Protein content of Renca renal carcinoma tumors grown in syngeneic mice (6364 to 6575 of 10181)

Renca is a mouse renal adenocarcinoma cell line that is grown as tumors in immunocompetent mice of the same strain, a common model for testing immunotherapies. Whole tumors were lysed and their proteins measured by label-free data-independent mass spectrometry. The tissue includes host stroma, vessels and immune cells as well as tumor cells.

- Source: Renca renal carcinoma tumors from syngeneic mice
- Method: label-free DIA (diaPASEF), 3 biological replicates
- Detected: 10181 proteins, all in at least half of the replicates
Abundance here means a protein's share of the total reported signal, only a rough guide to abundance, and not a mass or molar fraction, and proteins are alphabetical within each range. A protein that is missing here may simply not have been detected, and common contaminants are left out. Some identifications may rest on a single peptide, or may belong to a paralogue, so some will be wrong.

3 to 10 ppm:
Abhd1 (Protein ABHD1) [Q9QZC8]; Actr8 (Actin-related protein 8) [Q8R2S9]; Adgra3 (Adhesion G protein-coupled receptor A3) [Q7TT36]; Anapc10 (Anaphase-promoting complex subunit 10) [Q8K2H6]; Ankrd28 (Serine/threonine-protein phosphatase 6 regulatory ankyrin repeat subunit A) [Q505D1]; Ano1 (Anoctamin-1) [Q8BHY3]; Ap1s3 (AP-1 complex subunit sigma-3) [Q7TN05]; Apob (Apolipoprotein B-100) [E9Q414]; Apom (Apolipoprotein M) [Q9Z1R3]; Arf2 (ADP-ribosylation factor 2) [Q8BSL7]; Arhgap15 (Rho GTPase-activating protein 15) [Q811M1]; Arhgef17 (Rho guanine nucleotide exchange factor 17) [Q80U35]; Arhgef28 (Rho guanine nucleotide exchange factor 28) [P97433]; Arpp19 (cAMP-regulated phosphoprotein 19) [P56212]; Asf1b (Histone chaperone ASF1B) [Q9DAP7]; B3GNT2 (N-acetyllactosaminide beta-1,3-N-acetylglucosaminyltransferase 2) [Q9Z222]; Bbs7 (BBSome complex member BBS7) [Q8K2G4]; Bin2 (Bridging integrator 2) [D3Z6Q9]; Bin3 (Bridging integrator 3) [Q9JI08]; Bltp3b (Bridge-like lipid transfer protein family member 3B) [A2RSJ4]; Borcs6 (BLOC-1-related complex subunit 6) [Q9D6W8]; C1s2 (Complement C1s-1 subcomponent) [Q8CFG8]; C2cd2 (C2 domain-containing protein 2) [E9Q3C1]; C2cd2l (Phospholipid transfer protein C2CD2L) [Q80X80]; C8b (Complement component C8 beta chain) [Q8BH35]; C8g (Complement component C8 gamma chain) [Q8VCG4]; Caskin2 (Caskin-2) [Q8VHK1].
Casp2 (Caspase-2) [P29594]; Ccdc68 (Coiled-coil domain-containing protein 68) [Q8BVC4]; Cdc27 (Cell division cycle protein 27 homolog) [A2A6Q5]; Cdc42se1 (CDC42 small effector protein 1) [Q8BHL7]; Cdk17 (Cyclin-dependent kinase 17) [Q8K0D0]; Cdk19 (Cyclin-dependent kinase 19) [Q8BWD8]; Ceacam1 (Cell adhesion molecule CEACAM1) [P31809]; Cep97 (Centrosomal protein of 97 kDa) [Q9CZ62]; Cers6 (Ceramide synthase 6) [Q8C172]; Cgn (Cingulin) [P59242]; Cgrrf1 (Cell growth regulator with RING finger domain protein 1) [Q8BMJ7]; Chac2 (Putative glutathione-specific gamma-glutamylcyclotransferase 2) [Q9CQG1]; Cic (Protein capicua homolog) [Q924A2]; Clec5a (C-type lectin domain family 5 member A) [Q9R007]; Cnrip1 (CB1 cannabinoid receptor-interacting protein 1) [Q5M8N0]; Cox18 (Cytochrome c oxidase assembly protein COX18, mitochondrial) [Q8VC74]; Cpxm1 (Probable carboxypeptidase X1) [Q9Z100]; Cryzl2 (Quinone oxidoreductase-like protein 2) [Q3UNZ8]; Csnk1e (Casein kinase I isoform epsilon) [Q9JMK2]; Ctso (Cathepsin O) [Q8BM88]; Cyp2f2 (Cytochrome P450 2F2) [P33267]; Dalrd3 (DALR anticodon-binding domain-containing protein 3) [Q6PJN8]; Dennd3 (DENN domain-containing protein 3) [A2RT67]; Dgke (Diacylglycerol kinase epsilon) [Q9R1C6]; Dip2a (Disco-interacting protein 2 homolog A) [Q8BWT5]; Dnttip2 (Deoxynucleotidyltransferase terminal-interacting protein 2) [Q8R2M2]; Dock11 (Dedicator of cytokinesis protein 11) [A2AF47].
Dpep1 (Dipeptidase 1) [P31428]; Dusp19 (Dual specificity protein phosphatase 19) [Q8K4T5]; Ear2 (Eosinophil cationic protein 2) [P97425]; Eif2ak3 (Eukaryotic translation initiation factor 2-alpha kinase 3) [Q9Z2B5]; Ell (RNA polymerase II elongation factor ELL) [O08856]; Eml3 (Echinoderm microtubule-associated protein-like 3) [Q8VC03]; Epx (Eosinophil peroxidase) [P49290]; Ets1 (Protein C-ets-1) [P27577]; Evi2b (Protein EVI2B) [Q8VD58]; Fam107b (Protein FAM107B) [Q3TGF2]; Fancd2 (Fanconi anemia group D2 protein homolog) [Q80V62]; Fbn2 (Fibrillin-2) [Q61555]; Fbxo42 (F-box only protein 42) [Q6PDJ6]; Fcho1 (F-BAR domain only protein 1) [Q8K285]; Fcn1 (Ficolin-1) [O70165]; Fdx2 (Ferredoxin-2, mitochondrial) [Q9CPW2]; Fem1b (Protein fem-1 homolog B) [Q9Z2G0]; Flcn (Folliculin) [Q8QZS3]; Fmn1 (Formin-1) [Q05860]; Fosl2 (Fos-related antigen 2) [P47930]; Gab2 (GRB2-associated-binding protein 2) [Q9Z1S8]; Galnt12 (Polypeptide N-acetylgalactosaminyltransferase 12) [Q8BGT9]; Galnt4 (Polypeptide N-acetylgalactosaminyltransferase 4) [O08832]; Ggcx (Vitamin K-dependent gamma-carboxylase) [Q9QYC7]; Gid4 (Glucose-induced degradation protein 4 homolog) [Q9CPY6]; Glb1l (Beta-galactosidase-1-like protein) [Q8VC60]; Glrx2 (Glutaredoxin-2, mitochondrial) [Q923X4].
Gnpda2 (Glucosamine-6-phosphate deaminase 2) [Q9CRC9]; Gpatch8 (G patch domain-containing protein 8) [A2A6A1]; Gpr180 (Integral membrane protein GPR180) [Q8BPS4]; Gtpbp2 (GTP-binding protein 2) [Q3UJK4]; Guf1 (Translation factor Guf1, mitochondrial) [Q8C3X4]; Hmcn1 (Hemicentin-1) [D3YXG0]; Hsf1 (Heat shock factor protein 1) [P38532]; Igf2bp1 (Insulin-like growth factor 2 mRNA-binding protein 1) [O88477]; Il10rb (Interleukin-10 receptor subunit beta) [Q61190]; Ino80c (INO80 complex subunit C) [Q8BHA0]; Inpp5b (Type II inositol 1,4,5-trisphosphate 5-phosphatase) [Q8K337]; Irf5 (Interferon regulatory factor 5) [P56477]; Itga2 (Integrin alpha-2) [Q62469]; Itm2c (Integral membrane protein 2C) [Q91VK4]; Kat6b (Histone acetyltransferase KAT6B) [Q8BRB7]; Kif23 (Kinesin-like protein KIF23) [E9Q5G3]; Krt7 (Keratin, type II cytoskeletal 7) [Q9DCV7]; Leng8 (Leukocyte receptor cluster member 8 homolog) [Q8CBY3]; Lhfpl2 (LHFPL tetraspan subfamily member 2 protein) [Q8BGA2]; Lmtk2 (Serine/threonine-protein kinase LMTK2) [Q3TYD6]; Loxl4 (Lysyl oxidase homolog 4) [Q924C6]; Lpcat4 (Lysophospholipid acyltransferase LPCAT4) [Q6NVG1]; Lrrc8b (Volume-regulated anion channel subunit LRRC8B) [Q5DU41]; Ltb4r (Leukotriene B4 receptor 1) [O88855]; Maco1 (Macoilin) [Q7TQE6]; Map3k7 (Mitogen-activated protein kinase kinase kinase 7) [Q62073]; Map4k5 (Mitogen-activated protein kinase kinase kinase kinase 5) [Q8BPM2].
Matcap1 (Microtubule-associated tyrosine carboxypeptidase 1) [Q810A5]; Max (Protein max) [P28574]; Mbd1 (Methyl-CpG-binding domain protein 1) [Q9Z2E2]; Mcoln1 (Mucolipin-1) [Q99J21]; Med10 (Mediator of RNA polymerase II transcription subunit 10) [Q9CXU0]; Med11 (Mediator of RNA polymerase II transcription subunit 11) [Q9D8C6]; Med4 (Mediator of RNA polymerase II transcription subunit 4) [Q9CQA5]; Melk (Maternal embryonic leucine zipper kinase) [Q61846]; Met (Hepatocyte growth factor receptor) [P16056]; Mkrn2 (E3 ubiquitin-protein ligase makorin-2) [Q9ERV1]; Mocos (Molybdenum cofactor sulfurase) [Q14CH1]; Mon1a (Vacuolar fusion protein MON1 homolog A) [Q6PDG8]; Mospd3 (Motile sperm domain-containing protein 3) [Q8BGG6]; Mpv17l2 (Mpv17-like protein 2) [Q8VIK2]; Mst1r (Macrophage-stimulating protein receptor) [Q62190]; Mvk (Mevalonate kinase) [Q9R008]; Naalad2 (N-acetylated-alpha-linked acidic dipeptidase 2) [Q9CZR2]; Ncapd3 (Condensin-2 complex subunit D3) [Q6ZQK0]; Ncoa2 (Nuclear receptor coactivator 2) [Q61026]; Nfkbib (NF-kappa-B inhibitor beta) [Q60778]; Nfx1 (Transcriptional repressor NF-X1) [B1AY10]; Nmes1 (Normal mucosa of esophagus-specific gene 1 protein) [Q810Q5]; Nom1 (Nucleolar MIF4G domain-containing protein 1) [Q3UFM5]; Nsd2 (Histone-lysine N-methyltransferase NSD2) [Q8BVE8]; Obi1 (ORC ubiquitin ligase 1) [Q8K2Y0]; Ocrl (Inositol polyphosphate 5-phosphatase OCRL) [Q6NVF0]; Otud7b (OTU domain-containing protein 7B) [B2RUR8].
P01630 (Ig kappa chain V-II region 7S34.1); Pcdh19 (Protocadherin-19) [Q80TF3]; Pcgf2 (Polycomb group RING finger protein 2) [P23798]; Pcnp (PEST proteolytic signal-containing nuclear protein) [Q6P8I4]; Pcnt (Pericentrin) [P48725]; Pdp1 ([Pyruvate dehydrogenase [acetyl-transferring]]-phosphatase 1, mitochondrial) [Q3UV70]; Phactr4 (Phosphatase and actin regulator 4) [Q501J7]; Phka2 (Phosphorylase b kinase regulatory subunit alpha, liver isoform) [Q8BWJ3]; Phldb1 (Pleckstrin homology-like domain family B member 1) [Q6PDH0]; Phospho2 (Pyridoxal phosphate phosphatase PHOSPHO2) [Q9D9M5]; Phxr5 (Putative per-hexamer repeat protein 5) [P08399]; Phyhd1 (Phytanoyl-CoA dioxygenase domain-containing protein 1) [Q9DB26]; Pik3r6 (Phosphoinositide 3-kinase regulatory subunit 6) [Q3U6Q4]; Plxnb3 (Plexin-B3) [Q9QY40]; Pptc7 (Protein phosphatase PTC7 homolog) [Q6NVE9]; Prkd2 (Serine/threonine-protein kinase D2) [Q8BZ03]; Rab17 (Ras-related protein Rab-17) [P35292]; Rab3ip (Rab-3A-interacting protein) [Q68EF0]; Racgap1 (Rac GTPase-activating protein 1) [Q9WVM1]; Rbm45 (RNA-binding protein 45) [Q8BHN5]; Rbmx2 (RNA-binding motif protein, X-linked 2) [Q8R0F5]; Rint1 (RAD50-interacting protein 1) [Q8BZ36]; Riok2 (Serine/threonine-protein kinase RIO2) [Q9CQS5]; Rnf11 (RING finger protein 11) [Q9QYK7]; Rnf214 (RING finger protein 214) [Q8BFU3]; Rnf31 (E3 ubiquitin-protein ligase RNF31) [Q924T7]; Rnpepl1 (Aminopeptidase RNPEPL1) [G5E872].
Rpusd2 (Pseudouridylate synthase RPUSD2) [Q149F1]; Rsbn1 (Lysine-specific demethylase 9) [Q80T69]; Rsrc1 (Serine/Arginine-related protein 53) [Q9DBU6]; Scfd2 (Sec1 family domain-containing protein 2) [Q8BTY8]; Sdhaf1 (Succinate dehydrogenase assembly factor 1, mitochondrial) [Q3U276]; Serpine2 (Glia-derived nexin) [Q07235]; Sh3bgrl2 (SH3 domain-binding glutamic acid-rich-like protein 2) [Q8BG73]; Sh3rf3 (E3 ubiquitin-protein ligase SH3RF3) [Q8C120]; Ska2 (SKA complex subunit 2) [Q9CR46]; Slbp (Histone RNA hairpin-binding protein) [P97440]; Slc39a11 (Zinc transporter ZIP11) [Q8BWY7]; Slc39a14 (Metal cation symporter ZIP14) [Q75N73]; Slc6a8 (Sodium- and chloride-dependent creatine transporter 1) [Q8VBW1]; Slc7a1 (High affinity cationic amino acid transporter 1) [Q09143]; Slu7 (Pre-mRNA-splicing factor SLU7) [Q8BHJ9]; Snx16 (Sorting nexin-16) [Q8C080]; Spice1 (Spindle and centriole-associated protein 1) [Q8C804]; Srfbp1 (Serum response factor-binding protein 1) [Q9CZ91]; Stfa1 (Stefin-1) [P35175]; Stk11 (Serine/threonine-protein kinase STK11) [Q9WTK7]; Stk26 (Serine/threonine-protein kinase 26) [Q99JT2]; Strada (STE20-related kinase adapter protein alpha) [Q3UUJ4]; Suco (SUN domain-containing ossification factor) [Q8C341]; Surf2 (Surfeit locus protein 2) [P09926]; Tdrd3 (Tudor domain-containing protein 3) [Q91W18]; Terf2ip (Telomeric repeat-binding factor 2-interacting protein 1) [Q91VL8]; Thg1l (Probable tRNA(His) guanylyltransferase) [Q9CY52].
Timp1 (Metalloproteinase inhibitor 1) [P12032]; Tm6sf1 (Transmembrane 6 superfamily member 1) [P58749]; Tmem38b (Trimeric intracellular cation channel type B) [Q9DAV9]; Tnfrsf9 (Tumor necrosis factor receptor superfamily member 9) [P20334]; Tonsl (Tonsoku-like protein) [Q6NZL6]; Tp53 (Cellular tumor antigen p53) [P02340]; Tppp3 (Tubulin polymerization-promoting protein family member 3) [Q9CRB6]; Tpst1 (Protein-tyrosine sulfotransferase 1) [O70281]; Traf6 (TNF receptor-associated factor 6) [P70196]; Traf7 (E3 ubiquitin-protein ligase TRAF7) [Q922B6]; Trarg1 (Trafficking regulator of GLUT4 1) [Q8C838]; Trim27 (Zinc finger protein RFP) [Q62158]; Trir (Telomerase RNA component interacting RNase) [Q9D735]; Tsc1 (Hamartin) [Q9EP53]; Tsen54 (tRNA-splicing endonuclease subunit Sen54) [Q8C2A2]; Ttc17 (Tetratricopeptide repeat protein 17) [E9PVB5]; Ttc5 (Tetratricopeptide repeat protein 5) [Q99LG4]; Tyk2 (Non-receptor tyrosine-protein kinase TYK2) [Q9R117]; Wasl (Actin nucleation-promoting factor WASL) [Q91YD9]; Wdr35 (WD repeat-containing protein 35) [Q8BND3]; Whr1 (Winged helix repair factor 1) [Q9JHN8]; Wwp2 (NEDD4-like E3 ubiquitin-protein ligase WWP2) [Q9DBH0]; Zfp36l2 (mRNA decay activator protein ZFP36L2) [P23949].